## 1,4-alpha-glucan branching enzyme GlgB 1 (glgB1) in Streptomyces coelicolor

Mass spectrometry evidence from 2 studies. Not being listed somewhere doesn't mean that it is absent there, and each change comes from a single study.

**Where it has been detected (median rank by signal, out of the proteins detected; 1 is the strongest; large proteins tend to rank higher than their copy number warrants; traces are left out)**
cultured cells — no. 790 of 2000 (2 studies, 710 to 860)

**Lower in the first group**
strain 2H1I vs wild type [Streptomyces coelicolor colonies grown on SFM agar]: 1.9-fold (n=3)
strain 9H1A vs wild type [Streptomyces coelicolor colonies grown on SFM agar]: 2.5-fold (n=3)
strain 9H1B vs wild type [Streptomyces coelicolor colonies grown on SFM agar]: 1.7-fold (n=3)